Nfx1 – Nuclear transcription factor, X-box binding 1 in Rattus norvegicus

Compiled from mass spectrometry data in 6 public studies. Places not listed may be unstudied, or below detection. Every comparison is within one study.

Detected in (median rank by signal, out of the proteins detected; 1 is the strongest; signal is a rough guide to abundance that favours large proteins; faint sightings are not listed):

* primitive heart tube — #3700 of 7100 (1 study)
* heart primordium — #3800 of 7200 (1 study)
* hippocampus — #4800 of 7300 (2 studies, 3800 to 5700)
* INS-1E cells — #5800 of 10000 (1 study)
* bone marrow mesenchymal stromal cells — #5000 of 7300 (1 study)

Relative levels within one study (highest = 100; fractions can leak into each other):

* fractions of INS-1E cells: nucleus 100, membranes 43, whole 39, cytoplasm 34

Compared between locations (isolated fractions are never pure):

* nucleus vs total lysate — Rattus norvegicus INS-1E cells — 2.4-fold higher (n=3)

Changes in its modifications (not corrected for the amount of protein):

* S130 phosphorylation (Q4V7B3): thapsigargin vs untreated — differentiated rat L6 myotubes — 1.6-fold higher (n=4)